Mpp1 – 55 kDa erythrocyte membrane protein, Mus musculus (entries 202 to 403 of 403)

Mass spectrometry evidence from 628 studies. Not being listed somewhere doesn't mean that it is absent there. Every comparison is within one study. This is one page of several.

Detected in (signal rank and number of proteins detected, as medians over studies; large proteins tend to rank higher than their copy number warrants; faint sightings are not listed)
reprogrammed hepatocytes; no. 2100 of 3800 (1 study)
hepatocytes; no. 2900 of 7100 (2 studies)
spleen T cells; no. 2000 of 3300 (1 study)
circle of Willis; no. 2200 of 4000 (1 study)
skeletal muscle; no. 2100 of 3800 (7 studies, 1300 to 3500)
intestinal crypts; no. 2100 of 3800 (2 studies, 2100 to 2200)
fetal liver HSPCs; no. 2100 of 3800 (1 study)
marginal zone B cells; no. 2500 of 4900 (1 study)
submandibular gland; no. 2200 of 3900 (1 study)
splenic marginal zone B cells; no. 2500 of 4900 (1 study)
intestinal epithelial cells; no. 3000 of 7300 (1 study)
skin; no. 2600 of 5500 (2 studies, 1700 to 3600)
cortical thymic epithelial cells; no. 2000 of 2900 (1 study)
sublingual gland; no. 2200 of 3900 (1 study)
tendon; no. 2000 of 3000 (2 studies, 1500 to 2400)
pancreatic islets; no. 3100 of 7200 (4 studies, 2700 to 3400)
gastric epithelial cells; no. 2400 of 4400 (1 study)
left ventricle; no. 2600 of 4800 (5 studies, 1400 to 3200)
AML12 cells; no. 2400 of 4100 (3 studies, 2100 to 2500)
pancreatic cancer organoids; no. 2700 of 5100 (1 study)
primary hepatocytes; no. 2700 of 4900 (2 studies, 2200 to 3100)
embryonic stem cells; no. 2700 of 5200 (21 studies, middle half 2500 to 2900)
hippocampal CA pyramidal cell layer; no. 2300 of 3800 (1 study)
mast cells; no. 3200 of 6600 (1 study)
cytotoxic T cells; no. 3200 of 6600 (5 studies, 1900 to 3700)
cortical neurons; no. 3500 of 7700 (2 studies, 2700 to 4300)
cultured hippocampal neurons; no. 2600 of 4400 (1 study)
Hoxb8 progenitor cells; no. 2800 of 4800 (1 study)
spinal cord neural stem cells; no. 2900 of 5400 (1 study)
MEF cells; no. 2900 of 5100 (1 study)
soleus muscle; no. 2800 of 4900 (4 studies, 2300 to 3300)
naive CD8+ T cells; no. 2800 of 4700 (2 studies, 2500 to 3100)
Th2 cells; no. 3500 of 7100 (1 study)
cardiomyocytes; no. 3200 of 5800 (2 studies, 3100 to 3200)
embryo head; no. 3800 of 7400 (1 study)
gastrocnemius muscle; no. 3000 of 4700 (2 studies, 2400 to 3600)
somites; no. 3800 of 7500 (1 study)
gastruloids; no. 3200 of 5000 (1 study)
mini-oocytes; no. 3600 of 6000 (1 study)
anterior presomitic mesoderm; no. 4000 of 7500 (1 study)
lymph node T cells; no. 4100 of 7000 (1 study)
CGR8 cells; no. 3800 of 6000 (1 study)
BMA3.1A7 cells; no. 3700 of 5500 (1 study)
spermatogonia; no. 4400 of 7300 (1 study)
cardiac outflow tract; no. 4100 of 6200 (1 study)
posterior presomitic mesoderm; no. 4400 of 7400 (1 study)
distal colon; no. 4000 of 6000 (1 study)
NSC-34 cells; no. 4300 of 6300 (1 study)
testis; no. 5100 of 8600 (3 studies, 4400 to 5600)
primary neurons; no. 5300 of 9200 (1 study)

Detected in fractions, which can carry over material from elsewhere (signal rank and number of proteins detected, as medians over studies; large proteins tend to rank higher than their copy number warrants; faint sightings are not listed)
spleen, integral membranes; no. 90 of 2200 (1 study)
bone marrow-derived macrophages, phagosomes; no. 96 of 2100 (1 study)
lung, integral membranes; no. 120 of 2200 (1 study)
heart, integral membranes; no. 120 of 1100 (1 study)
intestine, integral membranes; no. 160 of 1900 (1 study)
blood plasma, extracellular vesicles; no. 140 of 1100 (2 studies, 130 to 150)
kidney, nuclear extract; no. 480 of 7200 (1 study)
E0771 LM2 cells, plasma membrane; no. 390 of 3300 (1 study)
iKras PDAC cells, OOPS organic phase; no. 410 of 2600 (1 study)
bone marrow, membranes; no. 840 of 8500 (1 study)
brown adipose tissue, mitochondria; no. 620 of 4300 (1 study)
iKras PDAC cells, RNA-bound proteins (OOPS interface); no. 450 of 2200 (1 study)
MH-S cells, extracellular vesicles; no. 630 of 4300 (1 study)
kidney, integral membranes; no. 430 of 1700 (1 study)
heart, membranes; no. 730 of 4900 (1 study)
RAW264.7 cells, phagosomes; no. 550 of 2800 (1 study)
intestinal organoids, mitochondria; no. 570 of 2700 (1 study)
kidney, extracted fraction; no. 540 of 2300 (1 study)
liver, extracellular matrix; no. 620 of 2800 (1 study)
GT1-7 cells, light organelle pellet; no. 700 of 3500 (1 study)
C2C12 cells, cytoplasm; no. 1000 of 6900 (1 study)
lung, nuclear extract; no. 1100 of 7400 (1 study)
T-cell blasts, T-cell immunological synaptosomes; no. 760 of 3300 (1 study)
bone marrow, cytoplasm; no. 1200 of 7300 (1 study)
striatum, synaptosomes; no. 1300 of 7800 (1 study)
induced regulatory T cells, cell surface; no. 700 of 2400 (1 study)
GT1-7 cells, mitochondria; no. 880 of 3400 (1 study)
primary myoblasts, cytoplasm; no. 980 of 3800 (1 study)
brain endothelial cells, extracellular vesicles; no. 1200 of 4900 (1 study)
gonadal white adipocytes, culture medium; no. 1700 of 6900 (1 study)
liver, cytoplasm; no. 1700 of 6600 (1 study)
cerebral cortex, synaptoneurosomes; no. 2200 of 8600 (1 study)
hippocampus, cytosol; no. 2100 of 7800 (1 study)
cerebral cortex, cytosol; no. 2400 of 8200 (1 study)

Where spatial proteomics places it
actin-binding proteins (UniProt gives cell membrane and cell projection); cortical neurons

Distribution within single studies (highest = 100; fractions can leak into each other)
right atrium 100, left atrium 80, left ventricle 43, right ventricle 40
kidney 100, brain 44, liver 28
intestinal villus 100, intestinal crypt (Paneth cell-enriched) 26, intestinal smooth muscle 9
kidney 100, lung 73, thymus 29, spleen 16
cultured microglia 100, BV-2 cells 36, microglia 12
kidney 100, brain 35, liver 32
kidney 100, spleen 92, bone marrow 91, gonadal adipose tissue 85, down to large intestine 16
fractions of 4T1 cells: small extracellular vesicles 100, motile vesicles 34, large extracellular vesicles 29, blebbisomes 28, down to 2800 g pellet 8

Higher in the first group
high-fat diet vs normal chow diet [aorta arch of adult male Ldlr-/- mice]: 1.7× (n=5)
TLR9 ligand added vs none, in Rock1 knockout B cells stimulated with anti-IgM and anti-CD40 [splenic CD23+ B cells from mice, purified and stimulated in vitro]: 1.4× (n=4)
quizartinib (24 h) vs untreated [mouse Ba/F3 cells expressing FLT3-ITD with the insertion in the juxtamembrane domain]: 2× (n=4)
quizartinib (24 h) vs untreated [mouse Ba/F3 cells expressing FLT3-ITD with the insertion in the tyrosine kinase domain]: 1.8× (n=4)
midostaurin (100 nM, 24 h) vs untreated [subcellular fractions of mouse Ba/F3 cells expressing FLT3-ITD in the juxtamembrane domain]: 2.1× (n=3)
blastocyst vs full-grown oocyte [blastocysts from C57BL/6J female x PWK/PhJ male mice, cultured in vitro from 8-cell embryos vs full-grown oocytes of C57BL/6J female mice]: quantified only in Blastocyst (n=2)
4 weeks vs 1 week of age [brain of C57BL/6J mice]: 3.1× (n=9)
3 months vs 1 month old, wild type [crude synaptic vesicle fraction from brains of mice]: 1.6× (n=3)
FOXK1 overexpression vs empty vector, both activated with CD3/CD28 for 48 h [primary CD4+ T cells from mice transduced with a Foxk1 vector vs primary CD4+ T cells from mice transduced with an empty vector]: 2.1× (n=4)
Beng50 vs untreated, wild-type cells [cultured mouse cells with wild-type ZNG1]: 1.8× (n=4)
2iL to serum/LIF for 1 day vs 2iL [mouse E14Tg2a embryonic stem cells]: 1.6× (n=3)
48 h vs 0 h [mouse embryonic stem cell-derived gastruloids]: 1.9× (n=3)
72 h vs 0 h [mouse embryonic stem cell-derived gastruloids]: 1.5× (n=3)
day 4 neutrophils vs day 0 progenitors, control cells [neutrophils differentiated from mouse Hoxb8 cells for 4 days vs mouse Hoxb8 cell-derived progenitors, before differentiation]: 8.1× (n=3)
differentiated enterocyte-like state (Wnt inhibition with IWP-2) vs crypt-like state (Wnt stimulation with CHIR99021) [mini-gut organoids grown from mouse Lgr5+ intestinal stem cells in Matrigel]: 2.9× (n=3)
differentiated (Wnt inhibition, IWP-2) vs crypt-like (Wnt stimulation, CHIR99021) [mini-gut organoids grown in Matrigel from mouse Lgr5+ intestinal stem cells]: 3× (n=3)
4 weeks vs 1 week of age [kidney of C57BL/6J mice]: 4.6× (n=10)
CCl4 vs olive oil control [liver of male C57BL/6 mice]: 1.4× (n=3)
advanced NASH (fibrotic) vs normal [liver of mice]: 1.6× (n=8)
liver-specific Lonp1 knockout vs wild type [liver of mice]: 2× (n=3)
tirapazamine-resistant subline (kept in 5 µM tirapazamine) vs parental line [mouse MH22a hepatoma cells]: 1.9× (n=3)
Psmb7 knockout vs ROSA control knockout, untreated [RAW264.7-Dox-Cas9 mouse macrophage cells with Cas9 induced by doxycycline]: 1.6× (n=3)
Pkp2 conditional knockout vs control [right ventricle of mice]: 1.4× (n=5)
human aromatase overexpression (AROM+) vs wild type [testis of 11-month-old male mice]: quantified only in AROM+ (n=3)
pathogenic Th2 (TSLP + anti-GITR) vs classical Th2 polarisation, in HDAC1 knockout cells [in vitro polarised CD4+ T cells from spleen and lymph nodes of mice]: 1.4× (n=4)

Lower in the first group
trametinib plus nintedanib (3 days) vs untreated [secreted proteins in concentrated culture supernatant of mouse 9091 pancreatic cancer cells]: 2.2× (n=3)
trametinib plus nintedanib (7 days) vs untreated [secreted proteins in concentrated culture supernatant of mouse 9091 pancreatic cancer cells]: 2.2× (n=3)
LPS + IL-4 stimulation vs naive [primary B cells from mouse lymph nodes, activated in culture]: 1.6× (n=3)
anti-IgM + anti-CD40 (40 h) vs naive [B cells purified from lymph nodes of adult C57BL/6 mice]: 1.7× (n=3)
anti-IgM + anti-CD40 + IL-4 (40 h) vs naive [B cells purified from lymph nodes of adult C57BL/6 mice]: 3.2× (n=3)
anti-IgM + IL-4 (40 h) vs naive [B cells purified from lymph nodes of adult C57BL/6 mice]: 2.8× (n=3)
Zbed6 knockout vs wild type [C2C12 mouse myoblast cells]: 1.6×
CD3/CD28 activation for 24 h vs non-stimulated, empty vector [primary CD4+ T cells from mice transduced with an empty vector]: 1.8× (n=4)
CD3/CD28 activation for 48 h vs non-stimulated, empty vector [primary CD4+ T cells from mice transduced with an empty vector]: 2.2× (n=4)
day 3 vs day 0 of reprogramming, wild-type [mouse embryonic fibroblasts and early iPSC colonies during reprogramming with Yamanaka factors]: 1.6× (n=3)
48 h of epiblast-like cell induction vs untreated [mouse embryonic stem cells (E14TG2a) differentiated towards epiblast-like cells]: 1.9× (n=4)
72 h of epiblast-like cell induction vs untreated [mouse embryonic stem cells (E14TG2a) differentiated towards epiblast-like cells]: 2.6× (n=4)
XO vs XX wild type [female 1.8 XX mouse embryonic stem cells]: 2.9× (n=6)
mTOR inhibitor (48 h) vs untreated [mouse E14 embryonic stem cells]: 1.5× (n=3)
epiblast-like cells (48 h differentiation) vs naive embryonic stem cells, both wild type [epiblast-like cells differentiated for 48 h from mouse J1 embryonic stem cells vs naive mouse J1 embryonic stem cells cultured in 2i/LIF]: 1.8× (n=3)
8 weeks high-fat diet vs 8 weeks regular chow [epididymal visceral white adipose tissue of mice]: 1.8× (n=5)
4 weeks high-fat diet then 4 weeks chow vs 8 weeks regular chow [epididymal visceral white adipose tissue of mice]: 1.8× (n=5)
96 h vs 0 h [mouse embryonic stem cell-derived gastruloids]: 1.5× (n=3)
120 h vs 0 h [mouse embryonic stem cell-derived gastruloids]: 1.8× (n=3)
Kras G12D induction (doxycycline 24 h) vs uninduced [RNA-crosslinked protein interface fraction (OOPS) of mouse iKras pancreatic ductal adenocarcinoma cells]: 1.6× (n=6)
Kras G12D induction (doxycycline 24 h) vs uninduced [organic phase (non-RNA-bound) protein fraction (OOPS) of mouse iKras pancreatic ductal adenocarcinoma cells]: 1.5× (n=8)
LPS (24 h) vs untreated, in Kdm5b knockout cells [immortalized adult-derived mouse microglial (IMG) cells]: 1.5× (n=3)
LPS (6 h) vs untreated [immortalized mouse macrophages (wild type)]: 1.6× (n=3)
LPS (24 h) vs untreated [immortalized mouse macrophages (wild type)]: 2.3× (n=3)
LPS (24 h) vs untreated, in MARCKS knockout cells [immortalized mouse macrophages with CRISPR MARCKS knockout]: 1.8× (n=3)
wild-type Citrobacter rodentium infection vs uninfected [intestinal epithelial cells isolated from the colon of mice]: 1.5× (n=2)
unilateral ureteral obstruction vs sham operation [kidney of adult mice]: 4.6× (n=5)
Pkd1nl/nl vs wild type [extracted fraction of kidneys from mice]: 2.8× (n=4)
liver-specific Uox knockout vs control [kidney of mice with hepatocyte-specific Uox deletion and control mice]: 1.5× (n=6)
4 weeks vs 1 week of age [liver of C57BL/6J mice]: 1.7× (n=10)
day 21 vs day 7 of osteogenic differentiation [matrix vesicles isolated from extracellular matrix of MC3T3-E1 mouse osteoblast cultures]: 1.5× (n=3)
Ndufs4 knockout vs non-targeting control [allograft tumors of mouse melanoma cells grown in C57BL/6 mice]: 1.7× (n=4)
monocytic MDSC vs TAM [purified monocytic myeloid-derived suppressor cells differentiated ex vivo from bone marrow of C57BL/6 mice vs ex vivo differentiated bone marrow-derived myeloid cells of C57BL/6 mice cultured in B16F0-MCSF conditioned medium]: 2.2× (n=3)
valinomycin vs vehicle [mouse NIH-3T3 fibroblasts]: quantified only in DMSO control (n=3)
zygotene vs leptotene spermatocytes [sorted male germ cells from mouse testis]: 3.6× (n=3)

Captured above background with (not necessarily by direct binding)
TH-Cre;Rosa26-TurboID biotinylated-protein pull-down vs wild-type without TurboID [streptavidin pull-downs from brainstem of adult mice]: 2.1× (n=3)
hydroxylamine-treated vs no-hydroxylamine control, untreated cells [acyl-biotin exchange pull-downs from immortalized mouse bone marrow-derived macrophages]: 3.4× (n=3)
hydroxylamine-treated vs no-hydroxylamine control, LPS-stimulated cells [acyl-biotin exchange pull-downs from immortalized mouse bone marrow-derived macrophages]: 4.6× (n=3)
BMAL1 pull-down vs IgG control, with benzonase [benzonase-treated chromatin immunoprecipitates from formaldehyde-crosslinked liver of C57BL/6N mice]: 3× (n=4)
APEX2 labeling vs APEX2-negative control [streptavidin pull-downs from medial forebrain bundle of adult mice with APEX2 expressed in dopaminergic neurons]: quantified only in MFB APEX2 (n=4)
MCM2-TurboID pull-down vs control [streptavidin pull-downs of biotinylated proteins from S-phase synchronized mouse NIH3T3 cells]: 7.8× (n=2)
POLE3-TurboID pull-down vs control [streptavidin pull-downs of biotinylated proteins from S-phase synchronized mouse NIH3T3 cells]: 6.2× (n=2)
Advillin-Cre TurboID vs Cre-negative control, both given biotin water [streptavidin pull-downs from plantar paw skin of adult mice fed biotin water]: 2.5× (n=9)
APEX2 labeling vs APEX2-negative control [streptavidin pull-downs from striatum of adult mice with APEX2 expressed in dopaminergic neurons]: quantified only in Str APEX2 (n=4)
Anxa1-Cre APEX2 pull-down vs Cre-negative control, Lrrk2 G2019S vehicle [streptavidin pull-downs of APEX2-biotinylated proteins from the striatum of adult mice with Anxa1-Cre-targeted dopamine axons]: 6.3× (n=3)

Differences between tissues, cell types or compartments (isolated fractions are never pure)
MoVes vs small EVs [extracellular vesicles from mouse 4T1 breast cancer cells]: 2.6× lower (n=3)
isolated brain endothelial cells vs full brain tissue [Mus musculus]: 3.4× lower (n=4)
BFP-positive vs reporter-negative cells [FACS-sorted cells from mouse embryonic stem cell-derived gastruloids]: 2.8× higher (n=3)
villi vs crypts, both pair-fed [Mus musculus]: 7.9× higher (n=7)
kidney vs brain [Mus musculus]: 2.2× higher (n=2)
kidney vs brain [Mus musculus]: 2.8× higher (n=2)
kidney vs liver, ZT4 [Mus musculus nuclear extract]: 8.1× higher (n=3)
kidney vs liver, ZT7 [Mus musculus nuclear extract]: 9.6× higher (n=3)
kidney vs liver, ZT10 [Mus musculus nuclear extract]: 5.6× higher (n=3)
abscess vs cortex, 4 days post infection [Mus musculus]: 3× lower (n=3)
left atrium vs left ventricle [heart tissue of mice]: 1.7× higher (n=3)
Lgr5-high cells vs Lgr5-low cells [Mus musculus]: 4.5× lower (n=12)
liver vs brain [Mus musculus]: 1.6× lower (n=2)
lung vs kidney [Mus musculus]: 1.6× lower (n=3)
lung vs liver, ZT7 [Mus musculus nuclear extract]: 3.3× higher (n=3)
lung vs liver, ZT10 [Mus musculus nuclear extract]: 2.4× higher (n=3)
sorted mast cells vs total peritoneal exudate cells [Mus musculus]: 2.4× lower (n=6)
outer nuclear layer vs photoreceptor segments, in control mice [Mus musculus]: 23× higher (n=6)
right atrium vs right ventricle [heart tissue of mice]: 2.3× higher (n=3)
epithelial cell-enriched fraction vs whole jejunum tissue [Mus musculus]: 2.6× higher (n=9)
TIS vs parental cell lysate [Mus musculus T-cell blasts]: 7.3× higher (n=3)
exosomes vs parental cell lysate [Mus musculus T-cell blasts]: 2.4× higher (n=3)
TIS vs parental cell lysate [Mus musculus T-cell blasts]: 6.8× higher (n=3)
exosomes vs parental cell lysate [Mus musculus T-cell blasts]: 5.2× higher (n=3)
thymus vs spleen [Mus musculus]: 1.6× higher (n=3)

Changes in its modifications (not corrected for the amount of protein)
S110 phosphorylation (P70290): dexamethasone vs untreated, both insulin-stimulated [mouse 3T3-L1 adipocytes differentiated in culture]: 4.3× higher (n=4)
S110 phosphorylation (P70290): dexamethasone vs untreated, both unstimulated [mouse 3T3-L1 adipocytes differentiated in culture]: 3.8× higher (n=4)
S237 phosphorylation (P70290): JAK2 V617F vs wild-type JAK2, both untreated [mouse Ba/F3 pro-B cells expressing JAK2]: quantified only in V617F untreated (n=4)
S241 phosphorylation (P70290): JAK2 V617F vs wild-type JAK2, both untreated [mouse Ba/F3 pro-B cells expressing JAK2]: quantified only in V617F untreated (n=4)
S243 phosphorylation (P70290): insulin (100 nM, 10 min) vs no insulin, in dexamethasone-treated cells [mouse 3T3-L1 adipocytes differentiated in culture]: 3.5× higher (n=4)
S243 phosphorylation (P70290): JAK2 V617F vs wild-type JAK2, both untreated [mouse Ba/F3 pro-B cells expressing JAK2]: 2× higher (n=4)
S243 phosphorylation (P70290): EPO vs untreated, wild-type JAK2 [mouse Ba/F3 pro-B cells expressing JAK2]: 1.9× higher (n=4)
S5 phosphorylation (P70290): Ybx1 shRNA knockdown vs non-targeting shRNA [mouse Ba/F3 pro-B cells expressing JAK2 V617F]: 1.9× lower (n=4)
S5 phosphorylation (P70290): etoposide (0.5 µM, 4 h) vs untreated [mouse embryonic stem cells grown in SILAC medium]: 1.5× higher (n=2)
S57 phosphorylation (P70290): insulin (100 nM, 10 min) vs no insulin, in control cells [mouse 3T3-L1 adipocytes differentiated in culture]: 2.6× higher (n=6)
S57 phosphorylation (P70290): insulin (100 nM, 10 min) vs no insulin, in dexamethasone-treated cells [mouse 3T3-L1 adipocytes differentiated in culture]: 3.2× higher (n=4)
S57 phosphorylation (P70290): insulin (100 nM, 10 min) vs no insulin, in TNF-treated cells [mouse 3T3-L1 adipocytes differentiated in culture]: 2× higher (n=4)
S57 phosphorylation (P70290): insulin (100 nM, 10 min) vs no insulin, in MPQ-treated cells [mouse 3T3-L1 adipocytes differentiated in culture]: 2.8× higher (n=4); this study has 3 more such comparisons
Y331 phosphotyrosine (P70290): Fgfr2 lacking exon 18 vs full-length Fgfr2 [mouse NMuMG mammary epithelial cells stably expressing the indicated construct]: 19× higher (n=3)